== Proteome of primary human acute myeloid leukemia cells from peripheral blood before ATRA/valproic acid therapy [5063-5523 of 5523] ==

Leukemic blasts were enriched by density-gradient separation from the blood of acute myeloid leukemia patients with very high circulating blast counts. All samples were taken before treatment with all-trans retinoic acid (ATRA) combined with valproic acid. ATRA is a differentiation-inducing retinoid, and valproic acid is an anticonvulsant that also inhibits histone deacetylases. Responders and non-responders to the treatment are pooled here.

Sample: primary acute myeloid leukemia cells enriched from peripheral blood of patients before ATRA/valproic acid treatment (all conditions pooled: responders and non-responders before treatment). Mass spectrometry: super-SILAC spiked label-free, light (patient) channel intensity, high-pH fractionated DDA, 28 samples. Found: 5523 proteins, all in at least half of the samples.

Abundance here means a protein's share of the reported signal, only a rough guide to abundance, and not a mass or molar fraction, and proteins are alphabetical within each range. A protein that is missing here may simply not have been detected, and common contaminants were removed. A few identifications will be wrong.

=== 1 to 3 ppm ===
- ABHD13
- ACYP1
- ADAM15
- ADAM9
- ADGRE2
- AGFG1
- AHDC1
- ANKRD28
- APOL3
- ARFGEF2
- ARFRP1
- ARPP19
- ASL
- ATG9A
- AVEN
- B3GALT6
- BANP
- BCAS3
- BLOC1S5
- BORCS8
- C8orf33
- CABIN1
- CBX4
- CCDC25
- CCDC59
- CCNDBP1
- CCNL2
- CCR2
- CD70
- CEMIP2
- CERS5
- CHCHD1
- CHSY1
- CHTF18
- CISD3
- CLDND1
- CLK2
- CMC2
- CNNM4
- COG1
- COX17
- CTNNA1
- CYP27A1
- CYTH4
- DCP1B
- DENND4C
- DIS3L
- DIS3L2
- DNASE1L1
- DOHH
- DPCD
- DPH5
- DSCC1
- DTNBP1
- EI24
- EIF1AD
- ERC1
- ESS2
- FBXL12
- FBXL20
- FBXO38
- FBXO6
- FHL3
- FPGS
- FTSJ1
- GABARAP/GABARAPL1
- GFI1
- GGA2
- GOLGA5
- GOLGA8N/GOLGA8O
- GP5
- GPHN
- GPN3
- GRAMD1A
- GSKIP
- HAUS1
- HDDC3
- HOMER3
- HS2ST1
- IREB2
- ITM2B
- JMJD1C
- JUP
- KDM6A
- KIDINS220
- KLC4
- KLF12
- KTI12
- LILRA2
- LMO7
- LTV1
- MBD4
- ME1
- MED11
- MEF2C
- METTL26
- Mgu
- MIEN1
- MMS22L
- MORC2
- MORF4L2
- MSL3
- MTM1
- MVK
- NABP2
- NCOA2
- NDUFB2
- NHEJ1
- NKIRAS2
- P0DOX2, Immunoglobulin alpha-2 heavy chain
- PARG
- PDE6D
- PI4KB
- PITPNA
- PLA2G15
- PPP2CB
- PRUNE1
- PSEN1
- PSMG4
- RABGAP1L
- REXO4
- RFXANK
- RIPK2
- RNF181
- RNF220
- RNF7
- RRM2
- SAMD9L
- SCD
- SELENOS
- SELENOT
- SERINC3
- SERPINB2
- SHPK
- SHTN1
- SIN3B
- SNUPN
- SRFBP1
- STK3
- STK38L
- SUMF1
- SZRD1
- TANK
- TBC1D24
- TBCEL
- TCF20
- TDP2
- TFAP4
- THAP12
- THUMPD3
- TIMM17A
- TIMM21
- TMEM222
- TNIP2
- TNKS1BP1
- TOP3B
- TPST2
- TSC22D4
- TSSC4
- TSTD1
- TUT7
- UBE2G1
- UBFD1
- UBL7
- WASHC2C
- WRN
- YIPF2
- ZC3H7A
- ZC3H7B
- ZDHHC20
- ZDHHC5
- ZFAND6
- ZNF148
- ZNF800

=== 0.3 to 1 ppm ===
- AAGAB
- ABCC4
- ABHD5
- AFG2B
- AGAP2
- AGO4
- AGTPBP1
- ALDH1L2
- AP4E1
- AP4S1
- AP5B1
- ARHGAP35
- ARHGEF40
- ARNT
- ARRDC1
- ATAD3B
- ATR
- ATRN
- B4GAT1
- BAG3
- BLTP2
- BLTP3B
- BORCS5
- C1orf50
- C5orf22
- CALCOCO1
- CALD1
- CAPN15
- CARMIL2
- CASP6
- CBS
- CCDC127
- CCDC167
- CCDC88C
- CCNYL1
- CD320
- CD99L2
- CDC123
- CDYL2
- CENPQ
- CENPX
- CEP43
- CEP63
- CKB
- CLCN5
- CNNM3
- CNST
- COG2
- CWF19L2
- CYB5R4
- CYRIA
- D2HGDH
- DENND11
- DENND4B
- DGCR8
- DIPK2A
- DUS1L
- E2F4/E2F5
- EGFL7
- ELL
- ELP5
- ERCC4
- ESRRA
- EXOG
- FADS1
- FAM133B/FAM133A
- FAR2
- FASTKD1
- FBP2
- FBXO3
- FBXW11
- FDX2
- FHIP1B
- FLCN
- FLYWCH2
- FNDC3B
- FOXJ3
- GBP4
- GEMIN6
- GINS2
- GINS3
- GNB1L
- GPAM
- GPATCH1
- GTF2A1
- GTPBP2
- GTSF1
- HAUS5
- HPDL
- HYAL3
- IFRD2
- IPO13
- IRAK1
- IRF9
- ITPK1
- KATNA1
- KDM5C
- KIAA0753
- KIF21B
- KIF22
- KIFC1
- KLF13
- KLHL36
- KMT2D
- LARP1B
- LARP4
- LENG1
- LMBRD2
- LPP
- LRCH1
- LRSAM1
- MAF1
- MAN2A2
- MAP2K7
- MAP3K3
- MAPK12
- MCUR1
- METTL17
- MND1
- MOB2
- MOCS3
- MON1B
- MRPS33
- MSTO1
- MTG1
- MTMR9
- MTO1
- MXRA7
- MYO19
- NCOA3
- NF1
- NFRKB
- NMRAL1
- NPRL2
- NR2C2AP
- NRGN
- NRROS
- NSMAF
- NSMCE3
- NUCKS1
- OARD1
- OAS1
- OGFOD1
- OGFOD2
- OSBPL2
- OSBPL3
- PACC1
- PALM
- PALM2AKAP2
- PANK2
- PASK
- PDCD7
- PDCL
- PDSS2
- PEX6
- PFKFB2
- PGPEP1
- PHF21A
- PI4K2B
- PIBF1
- PLEKHA2
- PLS1
- PLSCR3
- PLXND1
- POLA2
- POMP
- PRDM10
- PREPL
- PRR3
- PUDP
- PXMP2
- QSOX2
- RAB13
- RAD54L2
- RALGAPA2
- RBFA
- RBMX2
- RCBTB2
- RELCH
- REPIN1
- RFK
- RIOK1
- RIPOR1
- RLF
- RNF121
- RNF169
- RPAP1
- RPUSD4
- RRM2B
- RSPRY1
- SCARB1
- SDSL
- SENP1
- SENP7
- SGK3
- SIRT6
- SLAIN2
- SLBP
- SLC12A7
- SLC25A4
- SLC30A1
- SLC39A3
- SMAP1
- SMG5
- SMG7
- SMYD3
- SMYD5
- SNX4
- SPC24
- SPINDOC
- SPNS3
- SQLE
- SRA1
- SS18L2
- STK17B
- SYNJ1
- TAOK1
- TAPT1
- TASOR2
- TAX1BP3
- TBC1D17
- TBC1D2B
- TENT2
- TENT4B
- TFEB
- TFPT
- THG1L
- THTPA
- TMED8
- TMEM126B
- TMEM259
- TNRC18
- TOM1L2
- TPX2
- TRIAP1
- TRPC6
- TRUB1
- TTC7A
- TWF1
- TWNK
- TXLNG
- TYK2
- TYW1/TYW1B
- UBE2R2
- UBE2S
- UBIAD1
- UNC119B
- UXT
- VPS13D
- VPS37C
- WWP2
- YTHDC2
- ZBTB14
- ZBTB34
- ZFYVE19
- ZGPAT
- ZNF121
- ZNF131
- ZNF362
- ZNF644
- ZNFX1

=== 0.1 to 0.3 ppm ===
- ALKBH4
- CCM2
- CCNB1
- CPA4
- CRABP1
- DCTN5
- FCHSD2
- LDLR
- LIX1L
- MTERF4
- PALD1
- PIGO
- PLIN2
- RANBP6
- SIL1
- SLC2A9
- SUPT20H
- TBC1D4
- TMOD1
- TTI2
- TUBA8
- TYMS
- YES1
- ZKSCAN1

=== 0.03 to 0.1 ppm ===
- SATB2
- ZNF408